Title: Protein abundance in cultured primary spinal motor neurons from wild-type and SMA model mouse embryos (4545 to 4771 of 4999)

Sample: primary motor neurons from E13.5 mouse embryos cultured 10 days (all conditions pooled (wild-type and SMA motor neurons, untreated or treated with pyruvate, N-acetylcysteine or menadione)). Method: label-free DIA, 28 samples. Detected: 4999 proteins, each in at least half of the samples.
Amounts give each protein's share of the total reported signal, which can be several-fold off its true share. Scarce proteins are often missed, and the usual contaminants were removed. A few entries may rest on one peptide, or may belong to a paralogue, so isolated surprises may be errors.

rank	gene	share (ppm)
4545	Leo1	14
4546	Tgfbrap1	14
4547	Pip4k2c	14
4548	Pak5	14
4549	Fbxo3	14
4550	Samd4a	13
4551	Rps6ka1	13
4552	Pja2	13
4553	Yars2	13
4554	Rnf20	13
4555	Bdnf	13
4556	Sidt1	13
4557	Bad	13
4558	Brd4	13
4559	Lrp2	13
4560	Lpgat1	13
4561	Slc16a7	13
4562	Mrpl38	13
4563	Cuedc2	13
4564	Bcam	13
4565	Sema4a	13
4566	Synpo2	13
4567	Golga1	13
4568	Bcas3	13
4569	Lactb2	13
4570	Faah	13
4571	Kiaa2013	13
4572	Hat1	13
4573	Nop16	13
4574	Ankrd13d	13
4575	Golm1	13
4576	Slc38a10	13
4577	Kirrel3	13
4578	Sipa1l3	13
4579	Txndc16	13
4580	Cdk14	13
4581	Ddx25	13
4582	Bicd2	13
4583	Serhl	13
4584	Rtf1	13
4585	Erbin	13
4586	Nup37	13
4587	Stag1	13
4588	Usp30	13
4589	Sin3b	13
4590	Mcoln1	13
4591	Lrrc8d	13
4592	Cyp20a1	13
4593	Maea	13
4594	Dock4	13
4595	Adcy1	13
4596	Pikfyve	13
4597	Rasgrf2	13
4598	Camkk1	13
4599	Pbx1	13
4600	Ctdp1	13
4601	Ampd3	13
4602	Tbc1d10a	13
4603	Gamt	12
4604	Slc5a3	12
4605	Fam120b	12
4606	Cacna1e	12
4607	Ddx18	12
4608	Coq8b	12
4609	Urod	12
4610	Col1a1	12
4611	Nav3	12
4612	Ldlr	12
4613	Pcid2	12
4614	Polr2i	12
4615	Znf598	12
4616	Ccdc127	12
4617	Cpeb4	12
4618	Brinp2	12
4619	Ubap1	12
4620	Htt	12
4621	Haghl	12
4622	Sfswap	12
4623	Flrt3	12
4624	Brap	12
4625	Nlgn1	12
4626	Znf22	12
4627	Kctd5	12
4628	Mrpl10	12
4629	Pgghg	12
4630	Pcsk1	12
4631	Txnrd3	12
4632	Dnajc17	12
4633	Zc3h4	12
4634	Vipas39	12
4635	Borcs6	12
4636	Terf2ip	12
4637	Smpd2	12
4638	Cemip2	12
4639	Tspan3	12
4640	Apaf1	12
4641	Cxcr4	12
4642	Tspan4	12
4643	Fbxl20	12
4644	Bmp1	12
4645	Sphkap	12
4646	Pik3ca	12
4647	Kdm3b	12
4648	Mdk	12
4649	Tmcc2	12
4650	Tmem176b	12
4651	Herc4	12
4652	Acad11	12
4653	Gria3	12
4654	Cryzl2	12
4655	Cyhr1	12
4656	Ica1l	12
4657	Xpo4	11
4658	Dlgap1	11
4659	Thoc2	11
4660	Gale	11
4661	Rab15	11
4662	Smarcc1	11
4663	Dact3	11
4664	Ctif	11
4665	Fibp	11
4666	Dnttip2	11
4667	Edem3	11
4668	Gcc1	11
4669	Tspyl4	11
4670	Mme	11
4671	Qrsl1	11
4672	Usp46	11
4673	Lrrc58	11
4674	Stk3	11
4675	Plxnb1	11
4676	Nob1	11
4677	Cryab	11
4678	Qrich1	11
4679	Myo5b	11
4680	Sptb	11
4681	Arhgef18	11
4682	Cr1l	11
4683	Tgoln1	11
4684	Armt1	11
4685	Dab2	11
4686	Fzd3	11
4687	Prune2	11
4688	Mapk8ip1	11
4689	Gga2	11
4690	Q922M7	11
4691	Tor2a	11
4692	Exosc2	11
4693	Prph	11
4694	Sdhaf2	11
4695	Gcc2	11
4696	Prmt2	11
4697	Nt5m	11
4698	Map3k7	11
4699	Mettl16	11
4700	Tsc1	11
4701	Golga4	11
4702	Plxna3	11
4703	Rasa3	11
4704	Rpgr	11
4705	Fcho2	10
4706	Gtf2e2	10
4707	Ferry3	10
4708	Luzp1	10
4709	Lbr	10
4710	Arhgap44	10
4711	Slc20a2	10
4712	Dicer1	10
4713	Dennd2b	10
4714	Yeats4	10
4715	Rictor	10
4716	Ephb1	10
4717	Fam234a	10
4718	Mrpl17	10
4719	Gtf3c5	10
4720	Dop1a	10
4721	Stag2	10
4722	Irgm1	10
4723	Bsdc1	10
4724	Scrib	10
4725	Zng1	10
4726	Poglut3	10
4727	Syne1	10
4728	Arhgap21	10
4729	Ctsc	10
4730	Cit	10
4731	Tub	10
4732	Pars2	9.9
4733	Rbm5	9.9
4734	Nfix	9.9
4735	Rasgrf1	9.9
4736	Mcm3	9.9
4737	Ece1	9.8
4738	Znf532	9.8
4739	Mmp15	9.8
4740	Shmt1	9.7
4741	Mgat2	9.7
4742	Fer	9.6
4743	Phf6	9.6
4744	Cbfb	9.6
4745	Usp34	9.6
4746	Usp22	9.6
4747	Lyar	9.6
4748	Thoc5	9.6
4749	Fgf13	9.6
4750	Ubr5	9.5
4751	Lrrc7	9.5
4752	Fgd4	9.5
4753	Plekha7	9.4
4754	Lcp1	9.3
4755	Ncoa1	9.3
4756	Xrcc6	9.3
4757	Sparcl1	9.2
4758	Gas1	9.2
4759	Tax1bp1	9.2
4760	Mvp	9.2
4761	Micu2	9.2
4762	Pja1	9.2
4763	Clip4	9.2
4764	Swap70	9.1
4765	Trmt6	9.1
4766	Cyb5r1	9.1
4767	Tpd52l1	9.1
4768	Itga2	9.1
4769	Yes1	9.1
4770	Znf622	9.1
4771	Ugdh	9.1